# ZRSR2P1 U2 small nuclear ribonucleoprotein auxiliary factor 35 kDa subunit-related protein 1 in Homo sapiens [Q15695]

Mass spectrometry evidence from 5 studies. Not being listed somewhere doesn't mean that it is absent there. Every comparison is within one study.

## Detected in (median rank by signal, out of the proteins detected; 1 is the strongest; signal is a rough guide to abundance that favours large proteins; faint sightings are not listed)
  T-ALL cells | rank 2000 of 7500 (1 study)
  Merkel cell carcinoma xenograft tumor (Homo sapiens with Mus musculus) | rank 6900 of 11000 (1 study)

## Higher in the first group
  25 µM mitragynine (24 h) vs DMSO vehicle, in human HT-29 colorectal adenocarcinoma cells: 2.4x (n=5)
  50 µM mitragynine (24 h) vs DMSO vehicle, in human HT-29 colorectal adenocarcinoma cells: 2.6x (n=5)

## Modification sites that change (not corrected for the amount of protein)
  S435 phosphorylation (Q15695): 30 min anti-IgM stimulation vs unstimulated, both with DMSO solvent, in human BL-2 Burkitt lymphoma cells: 1.6x lower (n=2)
  S435 phosphorylation (Q15695): vvDD-IL2 vaccinia virus infection vs mock, in human PANC-1 pancreatic carcinoma cells: 1.7x higher (n=4)